Tb927.1.2400 (alpha tubulin) in Trypanosoma brucei

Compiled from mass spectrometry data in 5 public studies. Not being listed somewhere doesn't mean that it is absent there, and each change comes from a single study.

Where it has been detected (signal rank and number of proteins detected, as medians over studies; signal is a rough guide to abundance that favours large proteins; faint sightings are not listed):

- bloodstream form	rank 1 of 3900 (1 study)
- cultured cells	rank 2 of 3600 (3 studies, 1 to 2)

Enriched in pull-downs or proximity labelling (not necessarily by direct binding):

- anti-GFP pull-downs from cryomilled Trypanosoma brucei cells | TbVPS23 pull-down vs untagged control pull-down | 2.9-fold (n=2)